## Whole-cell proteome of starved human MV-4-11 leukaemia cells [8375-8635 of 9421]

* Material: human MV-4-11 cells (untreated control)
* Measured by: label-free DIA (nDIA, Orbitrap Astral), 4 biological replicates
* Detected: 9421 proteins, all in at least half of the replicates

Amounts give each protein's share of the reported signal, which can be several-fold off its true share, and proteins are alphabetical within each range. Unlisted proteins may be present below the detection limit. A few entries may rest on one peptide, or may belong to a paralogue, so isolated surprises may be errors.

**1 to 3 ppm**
Symbol	Protein
ABCA3	Phospholipid-transporting ATPase ABCA3
ABCA7	Phospholipid-transporting ATPase ABCA7
ABCC10	ATP-binding cassette sub-family C member 10
ABCD2	ATP-binding cassette sub-family D member 2
ABHD4	(Lyso)-N-acylphosphatidylethanolamine lipase
ABI3	ABI gene family member 3
ACVR1	Activin receptor type-1
ADCY5	Adenylate cyclase type 5
ADIPOR1	Adiponectin receptor protein 1
AKR7A3	Aldo-keto reductase family 7 member A3
ANKRD13B	Ankyrin repeat domain-containing protein 13B
ANKRD46	Ankyrin repeat domain-containing protein 46
ANO8	Anoctamin-8
ANTKMT	Adenine nucleotide translocase lysine N-methyltransferase
APLF	Aprataxin and PNK-like factor
ARHGEF3	Rho guanine nucleotide exchange factor 3
ARSD	Arylsulfatase D
ARSL	Arylsulfatase L
ATF6	Cyclic AMP-dependent transcription factor ATF-6 alpha
ATG14	Beclin 1-associated autophagy-related key regulator
ATG4A	Cysteine protease ATG4A
B9D2	B9 domain-containing protein 2
BAHD1	Bromo adjacent homology domain-containing 1 protein
BMI1	Polycomb complex protein BMI-1
BTG1	Protein BTG1
C2CD3	C2 domain-containing protein 3
C4orf33	UPF0462 protein C4orf33
CCHCR1	Coiled-coil alpha-helical rod protein 1
CDKN2A	Cyclin-dependent kinase inhibitor 2A
CEP104	Centrosomal protein of 104 kDa
CEP170B	Centrosomal protein of 170 kDa protein B
CEP63	Centrosomal protein of 63 kDa
CHIC2	Cysteine-rich hydrophobic domain-containing protein 2
COL9A2	Collagen alpha-2(IX) chain
COP1	E3 ubiquitin-protein ligase COP1
CPAP	Centrosomal P4.1-associated protein
CTSW	Cathepsin W
CXCR4	C-X-C chemokine receptor type 4
CYTH1	Cytohesin-1
DAZAP2	DAZ-associated protein 2
DBF4	Protein DBF4 homolog A
DCD	Dermcidin
DCLRE1C	Protein artemis
DEPDC7	DEP domain-containing protein 7
DGKD	Diacylglycerol kinase delta
DNAJB9	DnaJ homolog subfamily B member 9
DSTYK	Dual serine/threonine and tyrosine protein kinase
EEIG2	EEIG family member 2
EGLN2	Prolyl hydroxylase EGLN2
ENTPD5	Nucleoside diphosphate phosphatase ENTPD5
EOLA1	Protein EOLA1
ESCO1	N-acetyltransferase ESCO1
FAM151B	Protein FAM151B
FAM20C	Extracellular serine/threonine protein kinase FAM20C
FAM76A	Protein FAM76A
FBXW8	F-box/WD repeat-containing protein 8
FER	Tyrosine-protein kinase Fer
FGFRL1	Fibroblast growth factor receptor-like 1
FOXM1	Forkhead box protein M1
G2E3	G2/M phase-specific E3 ubiquitin-protein ligase
GAS7	Growth arrest-specific protein 7
GLI4	Zinc finger protein GLI4
GNB5	Guanine nucleotide-binding protein subunit beta-5
GOLGA8K	Golgin subfamily A member 8K
GPATCH3	G patch domain-containing protein 3
GPR35	G-protein coupled receptor 35
GPX7	Glutathione peroxidase 7
GRK3	G protein-coupled receptor kinase 3
GTF2H2C	General transcription factor IIH subunit 2-like protein
HERPUD2	Homocysteine-responsive endoplasmic reticulum-resident ubiquitin-like domain member 2 protein
HIC1	Hypermethylated in cancer 1 protein
HMGXB3	HMG domain-containing protein 3
HORMAD1	HORMA domain-containing protein 1
HOXB4	Homeobox protein Hox-B4
HROB	Homologous recombination OB-fold protein
ICAM4	Intercellular adhesion molecule 4
IDS	Iduronate 2-sulfatase
IFNAR1	Interferon alpha/beta receptor 1
ING5	Inhibitor of growth protein 5
IPMK	Inositol polyphosphate multikinase
IRF7	Interferon regulatory factor 7
IRF9	Interferon regulatory factor 9
JADE3	Protein Jade-3
JARID2	Protein Jumonji
JOSD1	Josephin-1
KATNBL1	KATNB1-like protein 1
KATNIP	Katanin-interacting protein
KAZN	Kazrin
KDM4F	Probable lysine-specific demethylase 4F
KDM6B	Lysine-specific demethylase 6B
KHDRBS3	KH domain-containing, RNA-binding, signal transduction-associated protein 3
KLHL20	Kelch-like protein 20
KLHL8	Kelch-like protein 8
KRT3	Keratin, type II cytoskeletal 3
LETM2	LETM1 domain-containing protein LETM2, mitochondrial
LIN37	Protein lin-37 homolog
LMTK2	Serine/threonine-protein kinase LMTK2
LRP5	Low-density lipoprotein receptor-related protein 5
LRRC3	Leucine-rich repeat-containing protein 3
LTO1	Protein LTO1 homolog
MEFV	Pyrin
MEGF8	Multiple epidermal growth factor-like domains protein 8
MFHAS1	Malignant fibrous histiocytoma-amplified sequence 1
MFSD14A	Hippocampus abundant transcript 1 protein
MIDN	Midnolin
MIER2	Mesoderm induction early response protein 2
MIER3	Mesoderm induction early response protein 3
MIIP	Migration and invasion-inhibitory protein
MOSPD3	Motile sperm domain-containing protein 3
MRNIP	MRN complex-interacting protein
MSI1	RNA-binding protein Musashi homolog 1
MTRFR	Mitochondrial translation release factor in rescue
MYNN	Myoneurin
NAALADL1	Aminopeptidase NAALADL1
NAPEPLD	N-acyl-phosphatidylethanolamine-hydrolyzing phospholipase D
NEK2	Serine/threonine-protein kinase Nek2
NEMP2	Nuclear envelope integral membrane protein 2
NFE2	Transcription factor NF-E2 45 kDa subunit
NHERF2	Na(+)/H(+) exchange regulatory cofactor NHE-RF2
ONECUT2	One cut domain family member 2
PABIR1	PPP2R1A-PPP2R2A-interacting phosphatase regulator 1
PAIP2	Polyadenylate-binding protein-interacting protein 2
PAK6	Serine/threonine-protein kinase PAK 6
PAOX	Peroxisomal N(1)-acetyl-spermine/spermidine oxidase
PAQR3	Progestin and adipoQ receptor family member 3
PAQR7	Membrane progestin receptor alpha
PDP2	[Pyruvate dehydrogenase [acetyl-transferring]]-phosphatase 2, mitochondrial
PET117	Protein PET117 homolog, mitochondrial
PEX10	Peroxisome biogenesis factor 10
PGAP6	Post-GPI attachment to proteins factor 6
PHF11	PHD finger protein 11
PHF20	PHD finger protein 20
PHLDB1	Pleckstrin homology-like domain family B member 1
PIGL	N-acetylglucosaminyl-phosphatidylinositol de-N-acetylase
PIGQ	Phosphatidylinositol N-acetylglucosaminyltransferase subunit Q
PIPSL	Putative PIP5K1A and PSMD4-like protein
PKP4	Plakophilin-4
PLD6	Mitochondrial cardiolipin hydrolase
PLXDC2	Plexin domain-containing protein 2
PNAS-138	Putative uncharacterized protein PNAS-138
POC5	Centrosomal protein POC5
POMT2	Protein O-mannosyl-transferase 2
PORCN	Protein-serine O-palmitoleoyltransferase porcupine
PRNP	Major prion protein
RAB40C	Ras-related protein Rab-40C
RAD51B	DNA repair protein RAD51 homolog 2
RAD54L	DNA repair and recombination protein RAD54-like
RASA4B	Ras GTPase-activating protein 4B
RDH10	Retinol dehydrogenase 10
RECK	Reversion-inducing cysteine-rich protein with Kazal motifs
REXO5	RNA exonuclease 5
RFX2	DNA-binding protein RFX2
RGN	Regucalcin
RNF111	E3 ubiquitin-protein ligase Arkadia
RNF130	E3 ubiquitin-protein ligase RNF130
RNF6	E3 ubiquitin-protein ligase RNF6
RTL8B	Retrotransposon Gag-like protein 8B
RUBCN	Run domain Beclin-1-interacting and cysteine-rich domain-containing protein
SARAF	Store-operated calcium entry-associated regulatory factor
SDHAF1	Succinate dehydrogenase assembly factor 1, mitochondrial
SEL1L3	Protein sel-1 homolog 3
SENP5	Sentrin-specific protease 5
SERAC1	Protein SERAC1
SESN3	Sestrin-3
SETD9	SET domain-containing protein 9
SFMBT1	Scm-like with four MBT domains protein 1
SFR1	Swi5-dependent recombination DNA repair protein 1 homolog
SFXN5	Sideroflexin-5
SIAH1	E3 ubiquitin-protein ligase SIAH1
SIMC1	SUMO-interacting motif-containing protein 1
SKIL	Ski-like protein
SLC10A7	Sodium/bile acid cotransporter 7
SLC25A26	Mitochondrial S-adenosylmethionine carrier protein
SLC25A38	Mitochondrial glycine transporter
SLF2	SMC5-SMC6 complex localization factor protein 2
SNAPC3	snRNA-activating protein complex subunit 3
SNRNP35	U11/U12 small nuclear ribonucleoprotein 35 kDa protein
SOCS2	Suppressor of cytokine signaling 2
SPATA13	Spermatogenesis-associated protein 13
SPATA33	Spermatogenesis-associated protein 33
SPOP	Speckle-type POZ protein
SREK1IP1	Protein SREK1IP1
SRF	Serum response factor
ST6GAL1	Beta-galactoside alpha-2,6-sialyltransferase 1
ST6GALNAC4	Alpha-N-acetyl-neuraminyl-2,3-beta-galactosyl-1,3-N-acetyl-galactosaminide alpha-2,6-sialyltransferase
STARD4	StAR-related lipid transfer protein 4
STARD5	StAR-related lipid transfer protein 5
STARD8	StAR-related lipid transfer protein 8
STX11	Syntaxin-11
TAF1A	TATA box-binding protein-associated factor RNA polymerase I subunit A
TBL1Y	F-box-like/WD repeat-containing protein TBL1Y
TBRG1	Transforming growth factor beta regulator 1
TCAF2	TRPM8 channel-associated factor 2
TCF19	Transcription factor 19
TCHP	Trichoplein keratin filament-binding protein
THAP3	THAP domain-containing protein 3
THBD	Thrombomodulin
TMCC1	Transmembrane and coiled-coil domains protein 1
TMEM242	Transmembrane protein 242
TMEM268	Transmembrane protein 268
TMEM39B	Transmembrane protein 39B
TMTC4	Protein O-mannosyl-transferase TMTC4
TNFAIP3	Tumor necrosis factor alpha-induced protein 3
TNFSF13B	Tumor necrosis factor ligand superfamily member 13B
TNFSF9	Tumor necrosis factor ligand superfamily member 9
TNKS	Poly [ADP-ribose] polymerase tankyrase-1
TPCN2	Two pore channel protein 2
TPRA1	Transmembrane protein adipocyte-associated 1
TRAPPC14	Trafficking protein particle complex subunit 14
TRMO	tRNA (adenine(37)-N6)-methyltransferase
TRMT44	Probable tRNA (uracil-O(2)-)-methyltransferase
TTC3	E3 ubiquitin-protein ligase TTC3
TTL	Tubulin--tyrosine ligase
TVP23B	Golgi apparatus membrane protein TVP23 homolog B
TWSG1	Twisted gastrulation protein homolog 1
UMAD1	UBAP1-MVB12-associated (UMA)-domain containing protein 1
UPP1	Uridine phosphorylase 1
USP30	Ubiquitin carboxyl-terminal hydrolase 30
UTY	Histone demethylase UTY
VASH1	Tubulinyl-Tyr carboxypeptidase 1
XYLT1	Xylosyltransferase 1
ZBTB14	Zinc finger and BTB domain-containing protein 14
ZBTB39	Zinc finger and BTB domain-containing protein 39
ZBTB45	Zinc finger and BTB domain-containing protein 45
ZBTB7B	Zinc finger and BTB domain-containing protein 7B
ZCCHC7	Zinc finger CCHC domain-containing protein 7
ZFP41	Zinc finger protein 41 homolog
ZFP62	Zinc finger protein 62 homolog
ZFP64	Zinc finger protein 64
ZFP90	Zinc finger protein 90 homolog
ZFP92	Zinc finger protein 92 homolog
ZKSCAN3	Zinc finger protein with KRAB and SCAN domains 3
ZMYM5	Zinc finger MYM-type protein 5
ZMYM6	Zinc finger MYM-type protein 6
ZNF114	Zinc finger protein 114
ZNF16	Zinc finger protein 16
ZNF160	Zinc finger protein 160
ZNF224	Zinc finger protein 224
ZNF274	Neurotrophin receptor-interacting factor homolog
ZNF277	Zinc finger protein 277
ZNF296	Zinc finger protein 296
ZNF397	Zinc finger protein 397
ZNF417	Zinc finger protein 417
ZNF45	Zinc finger protein 45
ZNF486	Zinc finger protein 486
ZNF506	Zinc finger protein 506
ZNF532	Zinc finger protein 532
ZNF611	Zinc finger protein 611
ZNF623	Zinc finger protein 623
ZNF655	Zinc finger protein 655
ZNF672	Zinc finger protein 672
ZNF691	Zinc finger protein 691
ZNF696	Zinc finger protein 696
ZNF7	Zinc finger protein 7
ZNF777	Zinc finger protein 777
ZNF780A	Zinc finger protein 780A
ZNF829	Zinc finger protein 829
ZNF845	Zinc finger protein 845
ZSCAN21	Zinc finger and SCAN domain-containing protein 21
ZSCAN5A	Zinc finger and SCAN domain-containing protein 5A
ZXDB	Zinc finger X-linked protein ZXDB